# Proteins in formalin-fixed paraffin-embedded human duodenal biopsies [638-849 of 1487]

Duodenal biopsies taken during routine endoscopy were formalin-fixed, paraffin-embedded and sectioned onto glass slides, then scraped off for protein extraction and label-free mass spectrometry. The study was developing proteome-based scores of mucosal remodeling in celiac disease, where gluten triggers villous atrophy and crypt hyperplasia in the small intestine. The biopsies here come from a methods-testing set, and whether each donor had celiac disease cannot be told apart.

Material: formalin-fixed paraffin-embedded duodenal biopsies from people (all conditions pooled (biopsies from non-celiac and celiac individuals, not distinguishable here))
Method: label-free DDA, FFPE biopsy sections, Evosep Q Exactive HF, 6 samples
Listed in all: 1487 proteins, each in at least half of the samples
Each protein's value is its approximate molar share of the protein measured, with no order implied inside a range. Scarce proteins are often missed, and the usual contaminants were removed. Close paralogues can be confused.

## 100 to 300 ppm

| gene name | description |
| --- | --- |
| AADAC | Arylacetamide deacetylase |
| ACADS | Short-chain specific acyl-CoA dehydrogenase, mitochondrial |
| ACTN1 | Alpha-actinin-1 |
| ALDH18A1 | Delta-1-pyrroline-5-carboxylate synthase |
| ARCN1 | Coatomer subunit delta |
| ATIC | Bifunctional purine biosynthesis protein ATIC |
| BSG | Basigin |
| CAPZA2 | F-actin-capping protein subunit alpha-2 |
| CASP1 | Caspase-1 |
| CCT2 | T-complex protein 1 subunit beta |
| CCT6A | T-complex protein 1 subunit zeta |
| CDC37 | Hsp90 co-chaperone Cdc37 |
| CDH1 | Cadherin-1 |
| CHP1 | Calcineurin B homologous protein 1 |
| CMA1 | Chymase |
| COA3 | Cytochrome c oxidase assembly factor 3 homolog, mitochondrial |
| COPG1 | Coatomer subunit gamma-1 |
| CORO1B | Coronin-1B |
| CTNNA1 | Catenin alpha-1 |
| CTNNB1 | Catenin beta-1 |
| CUTA | Protein CutA |
| CYC1 | Cytochrome c1, heme protein, mitochondrial |
| DCTN2 | Dynactin subunit 2 |
| DDX3X/DDX3Y | ATP-dependent RNA helicase DDX3X |
| DHX9 | ATP-dependent RNA helicase A |
| DNAJB11 | DnaJ homolog subfamily B member 11 |
| DPY30 | Protein dpy-30 homolog |
| EIF1 | Eukaryotic translation initiation factor 1 |
| EIF3F | Eukaryotic translation initiation factor 3 subunit F |
| EPHX2 | Bifunctional epoxide hydrolase 2 |
| ERAP1 | Endoplasmic reticulum aminopeptidase 1 |
| FLNB | Filamin-B |
| FUBP1 | Far upstream element-binding protein 1 |
| FUCA1 | Tissue alpha-L-fucosidase |
| GSR | Glutathione reductase, mitochondrial |
| HECTD3 | E3 ubiquitin-protein ligase HECTD3 |
| HMGB2 | High mobility group protein B2 |
| HNRNPH3 | Heterogeneous nuclear ribonucleoprotein H3 |
| HP | Haptoglobin |
| HSPG2 | Basement membrane-specific heparan sulfate proteoglycan core protein |
| HTATIP2 | Protein HTATIP2 |
| IGHG4 | Immunoglobulin heavy constant gamma 4 |
| IMMT | MICOS complex subunit MIC60 |
| KHDRBS1 | KH domain-containing, RNA-binding, signal transduction-associated protein 1 |
| KPNB1 | Importin subunit beta-1 |
| LAMP2 | Lysosome-associated membrane glycoprotein 2 |
| LCT | Lactase/phlorizin hydrolase |
| LMNB2 | Lamin-B2 |
| LRRC59 | Leucine-rich repeat-containing protein 59 |
| MAGOHB/MAGOH | Protein mago nashi homolog 2 |
| MISP | Mitotic interactor and substrate of PLK1 |
| MLEC | Malectin |
| MTDH | Protein LYRIC |
| MTHFD1 | C-1-tetrahydrofolate synthase, cytoplasmic |
| MYLK | Myosin light chain kinase, smooth muscle |
| NDRG1 | Protein NDRG1 |
| NDUFA6 | NADH dehydrogenase [ubiquinone] 1 alpha subcomplex subunit 6 |
| NDUFA9 | NADH dehydrogenase [ubiquinone] 1 alpha subcomplex subunit 9, mitochondrial |
| NDUFB10 | NADH dehydrogenase [ubiquinone] 1 beta subcomplex subunit 10 |
| NDUFS2 | NADH dehydrogenase [ubiquinone] iron-sulfur protein 2, mitochondrial |
| NDUFV1 | NADH dehydrogenase [ubiquinone] flavoprotein 1, mitochondrial |
| NEDD8 | Ubiquitin-like protein NEDD8 |
| NQO1 | NAD(P)H dehydrogenase [quinone] 1 |
| NUCB1 | Nucleobindin-1 |
| OTUB1 | Ubiquitin thioesterase OTUB1 |
| PABPC1/PABPC3 | Polyadenylate-binding protein 1 |
| PAFAH1B2 | Platelet-activating factor acetylhydrolase IB subunit alpha2 |
| PDCD6IP | Programmed cell death 6-interacting protein |
| PDLIM7 | PDZ and LIM domain protein 7 |
| PGM1 | Phosphoglucomutase-1 |
| PLEC | Plectin |
| POR | NADPH--cytochrome P450 reductase |
| PPA1 | Inorganic pyrophosphatase |
| PPP1R7 | Protein phosphatase 1 regulatory subunit 7 |
| RNH1 | Ribonuclease inhibitor |
| SARNP | SAP domain-containing ribonucleoprotein |
| SEC11A | Signal peptidase complex catalytic subunit SEC11A |
| SEC31A | Protein transport protein Sec31A |
| SEPTIN2 | Septin-2 |
| SEPTIN7 | Septin-7 |
| SHMT1 | Serine hydroxymethyltransferase, cytosolic |
| SHMT2 | Serine hydroxymethyltransferase, mitochondrial |
| SLC25A1 | Tricarboxylate transport protein, mitochondrial |
| SLC2A5 | Solute carrier family 2, facilitated glucose transporter member 5 |
| SNRNP70 | U1 small nuclear ribonucleoprotein 70 kDa |
| SNU13 | NHP2-like protein 1 |
| SPTBN1 | Spectrin beta chain, non-erythrocytic 1 |
| STOML2 | Stomatin-like protein 2, mitochondrial |
| SULT1B1 | Sulfotransferase 1B1 |
| SYNCRIP | Heterogeneous nuclear ribonucleoprotein Q |
| TAP1 | Antigen peptide transporter 1 |
| TLN1 | Talin-1 |
| TMED9 | Transmembrane emp24 domain-containing protein 9 |
| TPD52L2 | Tumor protein D54 |
| TUBA4A | Tubulin alpha-4A chain |
| TUBB2B/TUBB2A | Tubulin beta-2B chain |
| TVP23C | Golgi apparatus membrane protein TVP23 homolog C |
| TXNDC17 | Thioredoxin domain-containing protein 17 |
| U2AF2 | Splicing factor U2AF 65 kDa subunit |
| VPS26A | Vacuolar protein sorting-associated protein 26A |
| XPNPEP1 | Xaa-Pro aminopeptidase 1 |
| YWHAH | 14-3-3 protein eta |

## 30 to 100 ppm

| gene name | protein name |
| --- | --- |
| ABAT | 4-aminobutyrate aminotransferase, mitochondrial |
| ADD1 | Alpha-adducin |
| ADH4 | All-trans-retinol dehydrogenase [NAD(+)] ADH4 |
| AGMAT | Guanidino acid hydrolase, mitochondrial |
| AHCYL1 | S-adenosylhomocysteine hydrolase-like protein 1 |
| ALDOC | Fructose-bisphosphate aldolase C |
| ALPI | Intestinal-type alkaline phosphatase |
| ALYREF | THO complex subunit 4 |
| ANP32A/ANP32D/ANP32CP | Acidic leucine-rich nuclear phosphoprotein 32 family member A |
| APEH | Acylamino-acid-releasing enzyme |
| B2M | Beta-2-microglobulin |
| C1QB | Complement C1q subcomponent subunit B |
| CAPG | Macrophage-capping protein |
| CCT7 | T-complex protein 1 subunit eta |
| CLU | Clusterin |
| COASY | Bifunctional coenzyme A synthase |
| COPB2 | Coatomer subunit beta' |
| CPNE3/CPNE8/CPNE5/… | Copine-3 |
| CPT1A | Carnitine O-palmitoyltransferase 1, liver isoform |
| CRYZ | Quinone oxidoreductase |
| CTNND1 | Catenin delta-1 |
| CTSZ | Cathepsin Z |
| DCN | Decorin |
| DCXR | L-xylulose reductase |
| DDX5 | Probable ATP-dependent RNA helicase DDX5 |
| DIABLO | Diablo IAP-binding mitochondrial protein |
| DSTN | Destrin |
| EEF1E1 | Eukaryotic translation elongation factor 1 epsilon-1 |
| EHD4 | EH domain-containing protein 4 |
| EIF2S1 | Eukaryotic translation initiation factor 2 subunit 1 |
| EIF2S3/EIF2S3B | Eukaryotic translation initiation factor 2 subunit 3 |
| EIF3A | Eukaryotic translation initiation factor 3 subunit A |
| EIF6 | Eukaryotic translation initiation factor 6 |
| EPB41L3 | Band 4.1-like protein 3 |
| EPS8L3 | Epidermal growth factor receptor kinase substrate 8-like protein 3 |
| FDPS | Farnesyl pyrophosphate synthase |
| FGG | Fibrinogen gamma chain |
| GDA | Guanine deaminase |
| GFUS | GDP-L-fucose synthase |
| GLOD4 | Glyoxalase domain-containing protein 4 |
| GNAI2/GNAI1 | Guanine nucleotide-binding protein G(i) subunit alpha-2 |
| GRHPR | Glyoxylate reductase/hydroxypyruvate reductase |
| GSDMB | Gasdermin-B |
| GSS | Glutathione synthetase |
| HIBCH | 3-hydroxyisobutyryl-CoA hydrolase, mitochondrial |
| HNRNPAB | Heterogeneous nuclear ribonucleoprotein A/B |
| HNRNPDL | Heterogeneous nuclear ribonucleoprotein D-like |
| HSD17B11 | Estradiol 17-beta-dehydrogenase 11 |
| ILF3 | Interleukin enhancer-binding factor 3 |
| IQGAP2 | Ras GTPase-activating-like protein IQGAP2 |
| ISOC2 | Isochorismatase domain-containing protein 2 |
| LGALS3BP | Galectin-3-binding protein |
| LMAN2 | Vesicular integral-membrane protein VIP36 |
| MAOB | Amine oxidase [flavin-containing] B |
| MATR3 | Matrin-3 |
| MME | Neprilysin |
| MYO1C | Unconventional myosin-Ic |
| MYO1D | Unconventional myosin-Id |
| NAGK | N-acetyl-D-glucosamine kinase |
| NAP1L1 | Nucleosome assembly protein 1-like 1 |
| NDUFA10 | NADH dehydrogenase [ubiquinone] 1 alpha subcomplex subunit 10, mitochondrial |
| NPEPPS | Puromycin-sensitive aminopeptidase |
| PAICS | Bifunctional phosphoribosylaminoimidazole carboxylase/phosphoribosylaminoimidazole succinocarboxamide synthetase |
| PCSK1N | ProSAAS |
| PDAP1 | 28 kDa heat- and acid-stable phosphoprotein |
| PDHB | Pyruvate dehydrogenase E1 component subunit beta, mitochondrial |
| PDXDC1 | Pyridoxal-dependent decarboxylase domain-containing protein 1 |
| PGM5 | Phosphoglucomutase-like protein 5 |
| PIGR | Polymeric immunoglobulin receptor |
| PLCB3 | 1-phosphatidylinositol 4,5-bisphosphate phosphodiesterase beta-3 |
| PRPF39 | Pre-mRNA-processing factor 39 |
| PSMA2 | Proteasome subunit alpha type-2 |
| PSMA3 | Proteasome subunit alpha type-3 |
| PSMB8 | Proteasome subunit beta type-8 |
| PSMC3 | 26S proteasome regulatory subunit 6A |
| PSMD11 | 26S proteasome non-ATPase regulatory subunit 11 |
| PSPC1 | Paraspeckle component 1 |
| QARS1 | Glutamine--tRNA ligase |
| RALY | RNA-binding protein Raly |
| REG4 | Regenerating islet-derived protein 4 |
| RER1 | Protein RER1 |
| RPL5 | Large ribosomal subunit protein uL18 |
| RTN4 | Reticulon-4 |
| S100A13 | Protein S100-A13 |
| SAMHD1 | Deoxynucleoside triphosphate triphosphohydrolase SAMHD1 |
| SEPTIN9 | Septin-9 |
| SERPINH1 | Serpin H1 |
| SFXN1 | Sideroflexin-1 |
| SH3BGRL | Adapter SH3BGRL |
| SLC25A13 | Electrogenic aspartate/glutamate antiporter SLC25A13, mitochondrial |
| SLC4A1 | Band 3 anion transport protein |
| SNRPA1 | U2 small nuclear ribonucleoprotein A' |
| SPR | Sepiapterin reductase |
| SQOR | Sulfide:quinone oxidoreductase, mitochondrial |
| SRSF10/SRSF12 | Serine/arginine-rich splicing factor 10 |
| STOM | Stomatin |
| STX7 | Syntaxin-7 |
| TAP2 | Antigen peptide transporter 2 |
| TCP1 | T-complex protein 1 subunit alpha |
| TINAGL1 | Tubulointerstitial nephritis antigen-like |
| TMEM167A | Protein kish-A |
| TMPO | Lamina-associated polypeptide 2, isoforms beta/gamma |
| TMX1 | Thioredoxin-related transmembrane protein 1 |
| TRAP1 | Heat shock protein 75 kDa, mitochondrial |
| TRIM28 | Transcription intermediary factor 1-beta |
| UBQLN1/UBQLN4 | Ubiquilin-1 |
| USO1 | General vesicular transport factor p115 |
| USP5 | Ubiquitin carboxyl-terminal hydrolase 5 |
| XDH | Xanthine dehydrogenase/oxidase |
| ZG16 | Zymogen granule membrane protein 16 |